## swsn-2.2, SWI/SNF chromatin-remodeling accessory subunit 2 in Caenorhabditis elegans

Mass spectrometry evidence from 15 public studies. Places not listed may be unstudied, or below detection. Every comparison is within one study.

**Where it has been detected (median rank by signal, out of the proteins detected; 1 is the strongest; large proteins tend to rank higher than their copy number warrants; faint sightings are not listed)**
embryo — rank 1100 of 1900 (1 study)
young adult — rank 2100 of 5200 (2 studies, 1600 to 2600)
whole organism — rank 2300 of 4800 (4 studies, 1600 to 2800)
whole animal — rank 2300 of 5000 (3 studies, 2000 to 2800)
L4 larva — rank 3400 of 6000 (1 study)
whole body — rank 3200 of 5200 (4 studies, 2800 to 3400)

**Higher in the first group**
insoluble protein aggregates from Caenorhabditis elegans; day 6 vs day 0, wild type: 2x (n=3)
whole Caenorhabditis elegans worms; ufd-3 mutant vs wild type: 1.8x (n=3)
whole adult Caenorhabditis elegans worms fed E. coli HT115; adult day 12 vs adult day 2, both control RNAi: 2x (n=5)